# Os03g0815200 Probable methylenetetrahydrofolate reductase (NADH) in Oryza sativa [Q75HE6]

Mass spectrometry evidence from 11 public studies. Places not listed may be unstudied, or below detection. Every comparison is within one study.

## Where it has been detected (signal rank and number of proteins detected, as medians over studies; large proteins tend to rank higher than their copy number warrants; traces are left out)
leaf (Oryza sativa with Magnaporthe oryzae)	no. 56 of 2300 (1 study)
shoot	no. 110 of 4300 (1 study)
shoot (Oryza sativa with Rhizoctonia solani)	no. 110 of 4300 (1 study)
seedling	no. 120 of 4200 (1 study)
leaf	no. 220 of 6800 (6 studies, 190 to 560)
anther	no. 250 of 1700 (1 study)
leaf (Oryza sativa with Schizotetranychus oryzae)	no. 290 of 510 (1 study)
seed	no. 1200 of 6000 (1 study)
cultured cells	no. 710 of 1900 (1 study)

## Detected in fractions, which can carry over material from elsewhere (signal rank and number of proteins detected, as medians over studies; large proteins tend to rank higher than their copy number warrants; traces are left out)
shoot, extracellular vesicles	no. 320 of 3900 (1 study)
shoot, extracellular vesicles (Oryza sativa with Rhizoctonia solani)	no. 360 of 3300 (1 study)

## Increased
leaves of greenhouse-grown Oryza sativa cv. Nipponbare plants; Schizotetranychus oryzae infestation vs control: 1.6-fold (n=3)

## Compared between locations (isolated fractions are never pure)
Oryza sativa; seed vs leaf: 4.7-fold lower (n=3)